== CaCl2-extractable cell wall proteins of Cannabis sativa (hemp) hypocotyls ==

Hypocotyls of young hemp plants grown without added metals or silicon were used as the control condition in a study of cadmium, zinc and silicon effects on bast fibre formation. Cell wall proteins were extracted sequentially into several fractions. This page covers the calcium chloride fraction, which mainly releases proteins held to the wall by ionic interactions.

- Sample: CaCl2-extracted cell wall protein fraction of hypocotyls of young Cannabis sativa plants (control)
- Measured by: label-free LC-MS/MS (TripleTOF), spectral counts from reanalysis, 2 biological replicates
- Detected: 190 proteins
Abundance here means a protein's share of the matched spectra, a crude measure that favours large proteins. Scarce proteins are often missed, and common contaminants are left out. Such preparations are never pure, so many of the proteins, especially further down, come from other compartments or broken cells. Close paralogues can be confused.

rank	symbol	accession	description	abundance (ppm)
1	F8388_025887	A0A7J6FC53	5-methyltetrahydropteroyltriglutamate--homocysteine S-methyltransferase	52000
2	F8388_023178	A0A7J6HP45	Peptidase A1 domain-containing protein	30000
3	LOC115708240	A0A803QU24	Peroxidase	30000
4	A0A803NSN1	A0A803NSN1	Peroxidase	23000
5	G4B88_016830	A0A7J6GMX0	Fibronectin type III-like domain-containing protein	21000
6	F8388_025831	A0A7J6F9L1	peroxidase	20000
7	LOC115702218	A0A803QSK5	Peroxidase	18000
8	G4B88_002818	A0A7J6ECV9	Uncharacterized protein	18000
9	A0AB40E9M6	A0AB40E9M6	DUF642 domain-containing protein	18000
10	LOC115699684	A0A803QKE4	Beta-fructofuranosidase	15000
11	G4B88_002222	A0A7J6FYU9	Peroxidase	14000
12	LOC115716038	A0A803PM57	Monocopper oxidase-like protein SKU5	14000
13	LOC115719602	A0A803PWX8	Peroxidase	14000
14	G4B88_012294	A0A7J6I653	Leucine-rich repeat-containing N-terminal plant-type domain-containing protein	13000
15	F8388_027176	A0A7J6FP55	Pectinesterase	13000
16	G4B88_012291	A0A7J6I592	Leucine-rich repeat-containing N-terminal plant-type domain-containing protein	13000
17	LOC115723486	A0AB40EB13	glucan endo-1,3-beta-D-glucosidase	13000
18	LOC115709395	A0A803PB87	Ubiquitin-like domain-containing protein	12000
19	A0A803PEE8	A0A803PEE8	Peroxidase	12000
20	LOC115723402	A0A803NKV4	Peroxidase	11000
21	LOC115705455	A0A803NSL1	Peptidase A1 domain-containing protein	11000
22	LOC115698911	A0AB40EA70	L-ascorbate oxidase homolog	11000
23	G4B88_019761	A0A7J6HUI7	peroxidase	11000
24	G4B88_016288	A0A7J6GLR3	(R)-mandelonitrile lyase	11000
25	F8388_005697	A0A7J6H6J2	Uncharacterized protein	10000
26	F8388_020523	A0A7J6EX51	Monocopper oxidase-like protein SKS1	10000
27	G4B88_030813	A0A7J6FPF2	S-adenosylmethionine synthase	9700
28	F8388_002128	A0A7J6H3Q7	Subtilisin-like protease	9400
29	LOC115725031	A0A803QAR9	non-reducing end alpha-L-arabinofuranosidase	9300
30	LOC115712746	A0A803PEH3	Subtilisin-like protease SBT1.7	9300
31	F8388_023985	A0A7J6EUM8	Acid phosphatase	9100
32	G4B88_029634	A0A7J6EXR1	Germin-like protein	9000
33	F8388_003857	A0A7J6GQA7	Peptidase A1 domain-containing protein	8700
34	G4B88_010553	A0A7J6GAL5	16 kDa subunit of oxygen evolving system of photosystem II	8000
35	F8388_000540	A0A7J6EZU3	Pectin acetylesterase	7900
36	G4B88_026661	A0A7J6DNR7	Leucine-rich repeat-containing N-terminal plant-type domain-containing protein	7400
37	LOC115699599	A0A803RBH0	Peroxidase	7200
38	F8388_023385	A0A7J6HFA0	Elongation factor 1-alpha	7200
39	F8388_015860	A0A7J6FVU1	Peptidase A1 domain-containing protein	6900
40	A0A803PFH0	A0A803PFH0	Peroxidase	6900
41	G4B88_006669	A0A7J6GGT1	SCP domain-containing protein	6500
42	G4B88_026529	A0A7J6GQM0	Beta-glucosidase	6400
43	G4B88_029708	A0A7J6DN40	alpha-mannosidase	6200
44	LOC115694767	A0AB40E5X9	Basic blue protein	6100
45	A0A803QJ77	A0A803QJ77	Peroxidase	5800
46	G4B88_008341	A0A7J6G7A7	Peptidase A1 domain-containing protein	5800
47	F8388_020543	A0A7J6EP88	5-methyltetrahydropteroyltriglutamate--homocysteine S-methyltransferase	5700
48	F8388_020589	A0A7J6EPH7	beta-glucosidase	5400
49	LOC115724183	A0A803Q4V2	Fibronectin type III-like domain-containing protein	5400
50	G4B88_002608	A0A7J6I828	Actin	5300
51	F8388_020175	A0A7J6HZ01	Annexin	5100
52	G4B88_027811	A0A7J6DWM2	Leucine-rich repeat-containing N-terminal plant-type domain-containing protein	5000
53	G4B88_017978	A0A7J6HK93	Purple acid phosphatase	5000
54	G4B88_020313	A0A7J6EME0	L-ascorbate oxidase	4700
55	F8388_022066	A0A7J6GA57	peroxidase	4700
56	G4B88_019144	A0A7J6HM49	Purple acid phosphatase	4700
57	A0A803P8F1	A0A803P8F1	glyceraldehyde-3-phosphate dehydrogenase (phosphorylating)	4700
58	G4B88_010707	A0A7J6F7E8	Pectinesterase	4400
59	G4B88_005284	A0A7J6HB75	FACT complex subunit	4300
60	G4B88_027777	A0A7J6EHH4	DUF642 domain-containing protein	4300
61	F8388_006749	A0A7J6GV35	Uncharacterized protein	4300
62	G4B88_003890	A0A7J6FDP2	UDP-arabinopyranose mutase	4300
63	G4B88_030246	A0A7J6DMI0	Glutathione reductase	4000
64	LOC115714370	A0A803PES2	Uncharacterized protein	3900
65	F8388_019363	A0A7J6FR32	Phytocyanin domain-containing protein	3900
66	G4B88_029235	A0A7J6DNF8	GH18 domain-containing protein	3900
67	G4B88_000475	A0A7J6EMN3	Uncharacterized protein	3700
68	G4B88_024361	A0A7J6H5H4	Serpin domain-containing protein	3600
69	F8388_015154	A0A7J6HJH0	alpha-D-xyloside xylohydrolase	3600
70	LOC115704673	A0A803NFB2	Subtilisin-like protease SBT1.6	3600
71	F8388_013554	A0A7J6HUL8	Ferredoxin--NADP reductase, chloroplastic	3600
72	LOC115712815	A0A803PC13	Xyloglucan endotransglucosylase/hydrolase	3600
73	F8388_020916	A0A7J6FMV0	rRNA N-glycosylase	3600
74	F8388_016543	A0A7J6E4K5	glucan endo-1,3-beta-D-glucosidase	3500
75	F8388_015162	A0A7J6ET33	Pectinesterase	3300
76	F8388_000441	A0A7J6EZJ5	Peptide N-acetyl-beta-D-glucosaminyl asparaginase amidase A N-terminal domain-containing protein	3300
77	G4B88_009024	A0A7J6HR14	Glutamate dehydrogenase	3300
78	G4B88_003353	A0A7J6I6S3	EF-hand domain-containing protein	3300
79	G4B88_004180	A0A7J6DMI2	Sedoheptulose-1,7-bisphosphatase, chloroplastic	3300
80	F8388_021493	A0A7J6G8X9	Small ribosomal subunit protein uS2	3300
81	LOC115699588	A0A803QP82	Leucine-rich repeat-containing N-terminal plant-type domain-containing protein	3200
82	F8388_021072	A0A7J6FRS4	Leucine-rich repeat-containing N-terminal plant-type domain-containing protein	3200
83	G4B88_005411	A0A7J6HB40	Superoxide dismutase	3200
84	LOC115702055	A0A803NQX9	Expansin-like A2	2900
85	F8388_007162	A0A7J6EH25	Chitin-binding type-1 domain-containing protein	2900
86	F8388_008176	A0A7J6H7L0	FAS1 domain-containing protein	2900
87	G4B88_026962	A0A7J6DW57	5-methyltetrahydropteroyltriglutamate--homocysteine S-methyltransferase	2900
88	LOC115704466	A0A7J6GL67	SCP domain-containing protein	2900
89	A0A803NTQ5	A0A803NTQ5	60S acidic ribosomal protein P1	2900
90	LOC115712489	A0A803PF21	L-ascorbate oxidase homolog	2900
91	G4B88_002692	A0A7J6G6E5	Thioredoxin reductase	2900
92	F8388_002413	A0A7J6GJ42	Sucrose synthase	2800
93	A0A803NT58	A0A803NT58	Uncharacterized protein	2800
94	G4B88_008801	A0A7J6E2L9	Histone H2A	2600
95	F8388_014588	A0A7J6EIQ2	Aldehyde oxidase GLOX	2600
96	F8388_003171	A0A7J6EVZ9	Peroxidase	2600
97	G4B88_013402	A0A7J6FIX3	Vignain	2500
98	LOC115710217	A0AB40E618	adenylate kinase	2500
99	LOC115700491	A0AB40EB65	FAS1 domain-containing protein	2500
100	G4B88_028767	A0A7J6G992	FAD-binding PCMH-type domain-containing protein	2500
101	G4B88_006299	A0A7J6IBD9	Protein SIEVE ELEMENT OCCLUSION B	2500
102	G4B88_013723	A0A7J6HTJ7	Beta-galactosidase	2500
103	F8388_018973	A0A7J6DR47	beta-galactosidase	2500
104	F8388_025858	A0A7J6FCF1	Uncharacterized protein	2500
105	LOC115717050	A0A803PP16	Uncharacterized protein	2500
106	A0A803QJY5	A0A803QJY5	Peroxidase	2500
107	F8388_021931	A0A7J6EH28	fructokinase	2500
108	G4B88_016991	A0A7J6FXX6	60S ribosomal protein L3	2400
109	G4B88_006676	A0A7J6EG53	Peptidyl-prolyl cis-trans isomerase	2200
110	G4B88_027889	A0A7J6I7W6	Heparanase-like protein 1	2200
111	G4B88_009940	A0A7J6DN98	Bulb-type lectin domain-containing protein	2200
112	G4B88_008881	A0A7J6HPV5	peroxidase	2200
113	F8388_009658	A0A7J6E8B2	FAS1 domain-containing protein	2200
114	F8388_008356	A0A7J6EN10	Histone H4	2200
115	LOC115716233	A0A803PKL1	Uncharacterized protein	2200
116	F8388_003938	A0A7J6GP72	Ribonuclease	2200
117	F8388_025412	A0A7J6G0L6	Trichome birefringence-like N-terminal domain-containing protein	2200
118	LOC115714099	A0A803NK18	Uncharacterized protein	2200
119	F8388_000689	A0A7J6E5J2	Fructose-bisphosphate aldolase	2200
120	G4B88_026635	A0A7J6GR20	Histone H2B	2200
121	G4B88_006983	A0A7J6FQU2	Lysine--tRNA ligase	2200
122	A0A803NGA3	A0A803NGA3	Peptidase A1 domain-containing protein	2200
123	F8388_017023	A0A7J6GEY5	SCP domain-containing protein	2100
124	LOC115707421	A0AB40E843	NAD(P)H dehydrogenase (quinone)	2100
125	G4B88_002724	A0A7J6HHT8	Fibronectin type III-like domain-containing protein	2100
126	LOC115697281	A0AB40ECL3	Malate dehydrogenase	2100
127	G4B88_025827	A0A7J6G5V2	Purple acid phosphatase	2100
128	G4B88_014880	A0A7J6I9Z8	Endoglucanase	2100
129	F8388_009913	A0A7J6HB83	Calreticulin	2100
130	G4B88_007269	A0A7J6FRB2	23 kDa subunit of oxygen evolving system of photosystem II	2100
131	LOC115701306	A0A803QP32	Peroxidase	1800
132	F8388_001768	A0A7J6F5M5	Photosystem I reaction center subunit II, chloroplastic	1800
133	F8388_000488	A0A7J6HFJ2	Tyrosinase copper-binding domain-containing protein	1800
134	LOC115717157	A0AB40E8R5	Pectinesterase	1800
135	F8388_009659	A0A7J6E8A0	FAS1 domain-containing protein	1800
136	A0A803QY14	A0A803QY14	RRM domain-containing protein	1800
137	G4B88_011275	A0A7J6GHE3	Fibronectin type III-like domain-containing protein	1800
138	LOC115723292	A0A803Q5M5	Alpha-galactosidase	1800
139	F8388_021292	A0A7J6GFI1	Heat shock 70 kDa protein 17	1800
140	F8388_002397	A0A7J6EIF3	Peroxiredoxin Q, chloroplastic	1800
141	F8388_003773	A0A7J6EF43	Serine hydroxymethyltransferase	1800
142	G4B88_020987	A0A7J6DPF4	Kiwellin	1800
143	F8388_000037	A0A7J6EP33	40S ribosomal protein S14	1800
144	G4B88_005180	A0A7J6EP64	4-hydroxy-4-methyl-2-oxoglutarate aldolase	1500
145	G4B88_030830	A0A7J6FLY3	DUF7705 domain-containing protein	1500
146	A0A803PFK9	A0A803PFK9	B box-type domain-containing protein	1500
147	G4B88_000155	A0A7J6GKM2	Pectinesterase	1500
148	F8388_004119	A0A7J6FB00	Thaumatin-like protein	1400
149	G4B88_005429	A0A7J6E6I1	protein disulfide-isomerase	1400
150	F8388_000580	A0A7J6EZX9	Bifunctional inhibitor/plant lipid transfer protein/seed storage helical domain-containing protein	1400
151	F8388_000217	A0A7J6F0Z1	60S ribosomal protein L13	1400
152	F8388_007359	A0A7J6FHW7	ABC1 atypical kinase-like domain-containing protein	1400
153	F8388_019728	A0A7J6DVG5	Uncharacterized protein	1400
154	F8388_000246	A0A7J6DR43	H(+)-transporting two-sector ATPase	1400
155	G4B88_022260	A0A7J6EE95	Uncharacterized protein	1400
156	F8388_009656	A0A7J6HAP3	FAS1 domain-containing protein	1400
157	G4B88_006701	A0A7J6GU64	Small ubiquitin-related modifier	1400
158	G4B88_016104	A0A7J6FGX0	Uncharacterized protein	1400
159	G4B88_029125	A0A7J6F0M5	Uncharacterized protein	1400
160	F8388_013277	A0A7J6EDG3	60S ribosomal protein L12	1400
161	G4B88_026306	A0A7J6FXI1	40S ribosomal protein S24	1400
162	G4B88_008165	A0A7J6I929	Cell wall hydroxyproline-rich glycoprotein	1400
163	LOC115725062	A0A803QAT2	Peptidase C1A papain C-terminal domain-containing protein	1400
164	G4B88_004912	A0A7J6FY04	26S proteasome non-ATPase regulatory subunit 1 homolog	1400
165	F8388_015161	A0A7J6ER20	Pectinesterase inhibitor domain-containing protein	1400
166	F8388_017027	A0A7J6GCH2	33 kDa subunit of oxygen evolving system of photosystem II	1400
167	G4B88_025925	A0A7J6HF70	Non-specific lipid-transfer protein	1400
168	G4B88_008218	A0A7J6EHR5	UDP-glucuronate decarboxylase	1100
169	F8388_009817	A0A7J6ELU8	Succinate dehydrogenase subunit 5, mitochondrial	1100
170	F8388_023521	A0A7J6GNZ2	Polygalacturonase	1100
171	G4B88_002850	A0A7J6ECS4	folate gamma-glutamyl hydrolase	1100
172	F8388_025973	A0A7J6EEA4	Carboxypeptidase	1100
173	LOC115710101	A0ABL6UCC1	nucleoside-diphosphate kinase	1100
174	LOC115705851	A0AB40EBB1	Pectinesterase	1100
175	G4B88_008078	A0A7J6I746	Uncharacterized protein	1100
176	LOC115702780	A0A803NG55	Ferredoxin--NADP reductase, chloroplastic	1100
177	F8388_008677	A0A7J6GGV2	V-type proton ATPase subunit G	1100
178	F8388_008931	A0A7J6H8B3	Large ribosomal subunit protein uL4 C-terminal domain-containing protein	1100
179	F8388_015345	A0A7J6GI21	Ubiquitin receptor RAD23	1100
180	G4B88_027416	A0A7J6HQZ0	UDP-arabinopyranose mutase	1100
181	LOC115709279	A0A803P3P6	phosphopyruvate hydratase	1100
182	F8388_013306	A0A7J6FEQ0	FAS1 domain-containing protein	1100
183	F8388_003714	A0A7J6F744	Large ribosomal subunit protein eL14 domain-containing protein	1100
184	LOC115713942	A0A803PBF7	glucan endo-1,3-beta-D-glucosidase	1100
185	A0A7J6DQB1	A0A7J6DQB1	PHD-type domain-containing protein	1100
186	G4B88_025313	A0A7J6HSR2	FAD-binding PCMH-type domain-containing protein	1100
187	PFP-BETA	A0A803NYV2	Pyrophosphate--fructose 6-phosphate 1-phosphotransferase subunit beta	1000
188	LOC115718869	A0A803PXC4	Patellin-3	1000
189	LOC115700389	A0A803QM79	Aldose 1-epimerase	1000
190	G4B88_004185	A0A7J6EZV3	Dehydroascorbate reductase	1000

Class III peroxidases are the most numerous family near the top, with pectin-modifying enzymes (pectinesterase, pectin acetylesterase), aspartic proteases of the peptidase A1 family, subtilisin-like proteases, SKU5-type monocopper oxidases and leucine-rich repeat proteins, all typical of the plant apoplast. Abundant intracellular proteins such as methionine synthase and elongation factor 1-alpha also appear. These are common carryover in cell wall extracts and do not indicate wall localization.